## Carbon starvation versus carbon-sufficient growth in whole wild-type Arabidopsis thaliana Col-0 plants (1 to 230 of 1840)

Whole wild-type Arabidopsis thaliana Col-0 plants were deprived of carbon and compared with plants grown with a normal carbon supply. Under sugar starvation, plant cells switch to breaking down proteins and using amino acids as respiratory fuel, and autophagy helps supply these substrates.

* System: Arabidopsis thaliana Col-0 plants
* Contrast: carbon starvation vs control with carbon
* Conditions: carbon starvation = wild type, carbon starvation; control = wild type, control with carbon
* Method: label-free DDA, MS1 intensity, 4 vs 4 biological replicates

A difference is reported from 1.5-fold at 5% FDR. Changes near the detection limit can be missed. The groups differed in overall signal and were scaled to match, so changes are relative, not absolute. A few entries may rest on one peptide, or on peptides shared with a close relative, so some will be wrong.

Of 4882 proteins compared, 730 were higher and 1110 lower in “carbon starvation” than in “control”.

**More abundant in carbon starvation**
symbol	description	fold	replicates agreeing
MGL	Methionine gamma-lyase	690×	4/4
At1g80160	glyoxylase I 7	100×	4/4
XTH22	Xyloglucan endotransglucosylase/hydrolase protein 22	100×	4/4
BCAT2	Branched-chain-amino-acid aminotransferase 2, chloroplastic	50×	4/4
BCB	Blue copper protein	50×	4/4
At3g10020	HYPOXIA RESPONSE UNKNOWN PROTEIN 26	42×	4/4
NIT2	Nitrilase 2	42×	4/4
At5g53970	Probable aminotransferase TAT2	37×	4/4
PXG3	Probable peroxygenase 3	30×	4/4
XTH15	Xyloglucan endotransglucosylase/hydrolase protein 15	28×	4/4
GLYI4	Glyoxylase I 4	25×	4/4
LIR1	Light-regulated protein 1, chloroplastic	24×	4/4
SRC2	Protein SRC2 homolog	22×	4/4
XTH24	Xyloglucan endotransglucosylase/hydrolase protein 24	19×	4/4
PHYA	Phytochrome A	18×	4/4
GULLO3	L-gulonolactone oxidase 3	18×	4/4
At3g59480	Probable fructokinase-4	18×	4/4
DIN4	2-oxoisovalerate dehydrogenase subunit beta 2, mitochondrial	14×	4/4
HGO	Homogentisate 1,2-dioxygenase	13×	4/4
THA1	Low-specificity L-threonine aldolase 1	13×	4/4
HIR2	Hypersensitive-induced response protein 2	12×	4/4
STR15	Rhodanese-like domain-containing protein 15, chloroplastic	12×	4/4
EXLA1	Expansin-like A1	11×	4/4
PCMP-H35	Putative pentatricopeptide repeat-containing protein At5g09950	11×	4/4
BGAL1	Beta-galactosidase 1	11×	4/4
NSP5	Thiohydroximate-O-sulfate sulfur/sulfate-lyase (nitrile-forming) NSP5	11×	4/4
BCE2	Lipoamide acyltransferase component of branched-chain alpha-keto acid dehydrogenase complex, mitochondrial	11×	4/4
IVD	Isovaleryl-CoA dehydrogenase, mitochondrial	11×	4/4
ASN1	Asparagine synthetase [glutamine-hydrolyzing] 1	10×	4/4
SCPL8	Serine carboxypeptidase-like 8	10×	4/4
PPA4	Soluble inorganic pyrophosphatase 4	9.9×	4/4
At1g12010	1-aminocyclopropane-1-carboxylate oxidase 3	9.6×	4/4
TPS8	Probable alpha,alpha-trehalose-phosphate synthase [UDP-forming] 8	9.4×	4/4
AAE5	Probable acyl-activating enzyme 5, peroxisomal	9.3×	4/4
RFS2	Probable galactinol--sucrose galactosyltransferase 2	9.2×	4/4
HOL2	Probable thiol methyltransferase 1	8.9×	4/4
ASD1	Alpha-L-arabinofuranosidase 1	8.8×	4/4
RFS6	Probable galactinol--sucrose galactosyltransferase 6	8.6×	4/4
PAF2	Proteasome subunit alpha type-1-B	8.6×	4/4
KTI4	Kunitz trypsin inhibitor 4	8.5×	4/4
ChlADR2	NADPH-dependent aldehyde reductase 2, chloroplastic	8.4×	4/4
LKR/SDH	Alpha-aminoadipic semialdehyde synthase	8.3×	4/4
TRE1	Trehalase	7.9×	4/4
FER2	Ferritin-2, chloroplastic	7.9×	4/4
At1g21400	2-oxoisovalerate dehydrogenase subunit alpha 1, mitochondrial	7.9×	4/4
At5g42470	BRISC and BRCA1-A complex member 2	7.8×	4/4
POX1	Proline dehydrogenase 1, mitochondrial	7.8×	4/4
BAM9	Inactive beta-amylase 9	7.7×	4/4
MIOX2	Inositol oxygenase 2	7.4×	4/4
BIP3	Heat shock 70 kDa protein BIP3	7.4×	4/4
BGAL2	Beta-galactosidase 2	7.3×	4/4
BGAL4	Beta-galactosidase 4	7.1×	4/4
GH3.5	Indole-3-acetic acid-amido synthetase GH3.5	7×	4/4
At5g23840	MD-2-related lipid-recognition domain-containing protein	7×	4/4
At1g19530	RGA Target 1	6.7×	4/4
RPS29A	Small ribosomal subunit protein uS14z/uS14y/uS14x	6.6×	4/4
PGL4	Probable 6-phosphogluconolactonase 4	6.4×	4/4
At1g07040	2-oxoadipate dioxygenase/decarboxylase, chloroplastic	6.3×	4/4
At4g32940	Vacuolar-processing enzyme gamma-isozyme	6.3×	4/4
At2g04690	Pyridoxamine 5'-phosphate oxidase family protein	6.1×	4/4
MSL9	Mechanosensitive ion channel protein 9	6.1×	4/4
At3g55060	CAP-gly domain linker	6.1×	4/4
At4g15610	CASP-like protein 1D1	6×	4/4
WTF9	Protein WHAT'S THIS FACTOR 9, mitochondrial	6×	4/4
GAT1_2.1	Putative glutamine amidotransferase GAT1_2.1	5.9×	4/4
DPL1	Sphingosine-1-phosphate lyase	5.8×	4/4
AT5G47860.1		5.3×	4/4
BGLU46	Beta-glucosidase 46	5.2×	4/4

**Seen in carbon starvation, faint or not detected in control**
symbol	protein name	replicates detected
XTH23	Probable xyloglucan endotransglucosylase/hydrolase protein 23	4/4
AT5G39600.1		4/4
GSTF3	Glutathione S-transferase F3	4/4
ORRM6	Organelle RRM domain-containing protein 6, chloroplastic	4/4
At2g32150	XMP-specific phosphatase	4/4
RICE1	Protein RISC-INTERACTING CLEARING 3'-5' EXORIBONUCLEASE 1	4/4
At1g14180	RING/U-box superfamily protein	4/4
PER38	Peroxidase 38	4/4
At3g14780	Callose synthase	4/4
BGLU30	Beta-glucosidase 30	4/4
GPX5	Probable glutathione peroxidase 5	4/4
BCDH BETA1	2-oxoisovalerate dehydrogenase subunit beta 1, mitochondrial	4/4
At5g28830	Calcium-binding EF hand family protein	4/4
At5g38100	Probable S-adenosylmethionine-dependent methyltransferase At5g38100	4/4
PER62	Peroxidase 62	4/4
GLCAK2	Probable glucuronokinase 2	4/4
At1g73750	Alpha/beta hydrolase family protein	4/4
BCA6	Beta carbonic anhydrase 6, mitochondrial	4/4
CAD8	Cinnamyl alcohol dehydrogenase 8	4/4
At5g65910	BSD domain-containing protein	4/4
At5g43580	UNUSUAL SERINE PROTEASE INHIBITOR	4/4
At2g25910	3'-5' exonuclease domain-containing protein / K homology domain-containing protein / KH domain-containing protein	4/4
At4g33500	Probable protein phosphatase 2C 62	4/4
GB210	Nuclear pore complex protein GP210	4/4
COX17-1	Cytochrome c oxidase copper chaperone 1	4/4
At1g70280	NHL domain-containing protein	4/4

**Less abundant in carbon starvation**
gene	name	fold	replicates agreeing
APR2	5'-adenylylsulfate reductase 2, chloroplastic	110×	4/4
NAA10	N-terminal acetyltransferase A complex catalytic subunit NAA10	72×	4/4
CER26	Protein ECERIFERUM 26	65×	4/4
At3g19950	E3 ubiquitin-protein ligase RING1-like	43×	4/4
At1g75460	ATP-dependent protease La (LON) domain protein	39×	4/4
B'ALPHA	Serine/threonine protein phosphatase 2A 57 kDa regulatory subunit B' alpha isoform	37×	2/2
MSRB7	Peptide methionine sulfoxide reductase B7	37×	3/3
PUMPKIN	Uridylate kinase PUMPKIN, chloroplastic	34×	4/4
SDC	Serine decarboxylase	29×	4/4
SKL1	Probable inactive shikimate kinase like 1, chloroplastic	28×	3/3
SVR3	Putative elongation factor TypA-like SVR3, chloroplastic	26×	4/4
WLIM1	LIM domain-containing protein WLIM1	23×	4/4
ICL	Isocitrate lyase	22×	4/4
APR1	5'-adenylylsulfate reductase 1, chloroplastic	20×	3/3
NIA1	Nitrate reductase [NADH] 1	19×	4/4
KIN14B	Kinesin-like protein KIN-14B	18×	2/2
UREG	Urease accessory protein G	17×	4/4
CYP83A1	Cytochrome P450 83A1	17×	4/4
At1g48570	RanBP2-type domain-containing protein	16×	3/3
APR3	5'-adenylylsulfate reductase 3, chloroplastic	15×	3/3
S-ACP-DES6	Stearoyl-[acyl-carrier-protein] 9-desaturase 6, chloroplastic	15×	4/4
CDC5	Cell division cycle 5-like protein	15×	3/3
At2g13440	Glucose-inhibited division family A protein	14×	2/2
BAM3	Beta-amylase 3, chloroplastic	13×	4/4
At5g58110	AT5g58110/k21l19_90	13×	2/2
At3g02420	AT3g02420/F16B3_5	13×	3/3
At4g01037	Protein WHAT'S THIS FACTOR 1 homolog, chloroplastic	13×	4/4
AT1G70200.1	HIGH PHOTOSYNTHETIC EFFICIENCY 1	13×	4/4
petD	Cytochrome b6-f complex subunit 4	12×	4/4
JAL11	Jacalin-related lectin 11	12×	4/4
REC1	Protein REDUCED CHLOROPLAST COVERAGE 1	12×	4/4
AT5G62720.1		12×	2/2
PIFI	Protein POST-ILLUMINATION CHLOROPHYLL FLUORESCENCE INCREASE, chloroplastic	11×	4/4
At1g09640	Probable elongation factor 1-gamma 1	11×	4/4
At3g61490	Polygalacturonase Clade F 9	11×	3/3
THI1	Thiamine thiazole synthase, chloroplastic	11×	4/4
At1g31850	Probable methyltransferase PMT20	10×	4/4
LARP1C	La-related protein 1C	10×	2/2
At4g36390	CDK5RAP1-like protein	10×	4/4
MORF1	Multiple organellar RNA editing factor 1, mitochondrial	9.6×	3/3
At5g19510	Elongation factor 1-beta 2	9.4×	4/4
At1g57720	Probable elongation factor 1-gamma 2	9.3×	4/4
KIN2	Stress-induced protein KIN2	9.2×	4/4
At3g25150	AT3g25150/MJL12_9	9.1×	4/4
At5g18230	Uncharacterized protein At5g18230	9.1×	4/4
NAGS2	Probable amino-acid acetyltransferase NAGS2, chloroplastic	8.9×	4/4
EMB506	Ankyrin repeat domain-containing protein EMB506, chloroplastic	8.9×	2/2
At2g18510	EMBRYO DEFECTIVE 2444	8.8×	4/4
FLS1	Flavonol synthase/flavanone 3-hydroxylase	8.8×	4/4
NMT3	Phosphoethanolamine N-methyltransferase 3	8.8×	4/4
At2g20280	Zinc finger CCCH domain-containing protein 21	8.8×	4/4
SKD1	Protein SUPPRESSOR OF K(+) TRANSPORT GROWTH DEFECT 1	8.7×	2/2
At3g13990	GBF-interacting protein 1 N-terminal domain-containing protein	8.6×	4/4
TSO2	Ribonucleoside-diphosphate reductase small chain C	8.6×	2/2
RH3	DEAD-box ATP-dependent RNA helicase 3, chloroplastic	8.6×	4/4
JAL35	Jacalin-related lectin 35	8.5×	4/4
At3g62120	Proline--tRNA ligase, cytoplasmic	8.4×	4/4
At3g07660	Flocculation protein (DUF1296)	8.1×	2/2
At2g18990	Thioredoxin domain-containing protein 9 homolog	8×	4/4
RGGA	RGG repeats nuclear RNA binding protein A	8×	2/2
ABCF3	ABC transporter F family member 3	7.9×	4/4
MTERF4	Transcription termination factor MTERF4, chloroplastic	7.8×	4/4
FTSH4	ATP-dependent zinc metalloprotease FTSH 4, mitochondrial	7.5×	4/4
PSBR	Photosystem II 10 kDa polypeptide, chloroplastic	7.5×	3/3
BAG4	BAG family molecular chaperone regulator 4	7.4×	4/4
IPT9	tRNA dimethylallyltransferase 9	7.3×	4/4
At1g14710	(thale cress) hypothetical protein	7.2×	4/4
At3g17900	TRAPP-interacting plant protein	7.1×	4/4

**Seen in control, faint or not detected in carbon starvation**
gene	name	replicates detected
PLP1	Patatin-like protein 1	4/4
CYP79F1	Dihomomethionine N-hydroxylase	4/4
SVR1	Putative ribosomal large subunit pseudouridine synthase SVR1, chloroplastic	4/4
SAG21	Protein SENESCENCE-ASSOCIATED GENE 21, mitochondrial	4/4
At5g67220	tRNA-dihydrouridine(16/17) synthase [NAD(P)(+)]	4/4
At3g02220	Small acidic-like protein	4/4
REC3	Protein REDUCED CHLOROPLAST COVERAGE 3	4/4
FDH	3-ketoacyl-CoA synthase 10	4/4
At1g13730	At1g13730	4/4
WNK1	Serine/threonine-protein kinase WNK1	4/4
At4g30600	AT4g30600/F17I23_60	4/4
At1g36320	Uncharacterized protein	4/4
At1g35340	ATP-dependent protease La (LON) domain protein	4/4
MPK9	Mitogen-activated protein kinase 9	4/4
At1g10310	NADPH-dependent pterin aldehyde reductase	4/4
PDAT1	Phospholipid:diacylglycerol acyltransferase 1	4/4
GLCAT14B	Beta-glucuronosyltransferase GlcAT14B	4/4
At5g38020	At5g38020	4/4
HEMA1	Glutamyl-tRNA reductase 1, chloroplastic	4/4
At1g10580	Pre-mRNA-processing factor 17	4/4
At4g37920	Uncharacterized protein At4g37920	4/4
AT4G14000.1		4/4
THA8	Protein THYLAKOID ASSEMBLY 8, chloroplastic	4/4
TAAC	Thylakoid ADP,ATP carrier protein, chloroplastic	4/4
DYW7	Pentatricopeptide repeat-containing protein At1g19720	4/4
GAE6	UDP-glucuronate 4-epimerase 6	4/4
CYP89A2	Cytochrome P450 89A2	4/4
JMJ14	Lysine-specific demethylase JMJ14	4/4
At5g38640	Translation initiation factor eIF2B subunit delta	4/4
PRR1	Pinoresinol reductase 1	4/4
GRP3	Glycine-rich protein 3	4/4
At2g06500	Ac-like transposase	4/4
At1g05860	KAT8 regulatory NSL complex subunit 2	4/4
NAS4	Probable nicotianamine synthase 4	4/4
CYP97A3	Protein LUTEIN DEFICIENT 5, chloroplastic	4/4
PRL1	Protein pleiotropic regulatory locus 1	4/4
AT2G37970.1	haem-binding protein 2, cytosolic heme (tetrapyrrole) binding protein 2	4/4
IP5P15	Type II inositol polyphosphate 5-phosphatase 15	4/4
SCYL2B	SCY1-like protein 2 B	4/4
CFM2	CRM-domain containing factor CFM2, chloroplastic	4/4
At5g59480	Putative ripening-related protein-like	4/4
REM1.4	Remorin 1.4	4/4
PVA12	Vesicle-associated protein 1-2	4/4
HDT3	Histone deacetylase HDT3	4/4
At1g50570	At1g50570	4/4
At3g17340	ARM repeat superfamily protein	4/4
WAT1	Protein WALLS ARE THIN 1	4/4
At1g72820	Solute carrier family 25 member 44	4/4
EIN2	Ethylene-insensitive protein 2	4/4
At3g50370	Uncharacterized protein	4/4
At1g15470	XPO1-Interacting WD40 protein 1	4/4
At1g77930	DNA J protein C65	4/4
PDIL5-4	Protein disulfide-isomerase 5-4	4/4
At5g51840	RAB6-interacting golgin	4/4
PIN3	Auxin efflux carrier component 3	4/4
ECT4	YTH domain-containing protein ECT4	4/4
BZIP18	bZIP transcription factor 18	4/4
ELC	Protein ELC	4/4
CSLD3	Cellulose synthase-like protein D3	4/4
UPL3	E3 ubiquitin-protein ligase UPL3	4/4
At1g72090	Threonylcarbamoyladenosine tRNA methylthiotransferase	4/4
SAP7	Zinc finger A20 and AN1 domain-containing stress-associated protein 7	4/4
At5g12120	(thale cress) hypothetical protein	4/4
AT1G09810.1	evolutionarily conserved C-terminal region 11	4/4
At5g15030	Paired amphipathic helix (PAH2) superfamily protein	4/4
SEC16B	Protein transport protein SEC16B homolog	4/4
AT5G08450.2	Histone Deacetylation Complex 1, RXT3-like	4/4
At5g52882	AT5G52882 protein	4/4

Enzymes of branched-chain amino acid breakdown rise strongly: BCAT2 (about 50-fold), the dark-inducible DIN4 (14-fold), BCE2 and isovaleryl-CoA dehydrogenase (both about 10-fold), and ETFQO, which passes their electrons to mitochondrial respiration. Methionine gamma-lyase and asparagine synthetase ASN1 also rise. Nitrate reductase NIA1 and the three 5'-adenylylsulfate reductases fall 15- to 109-fold, consistent with reduced nitrogen and sulfur assimilation when sugar is scarce.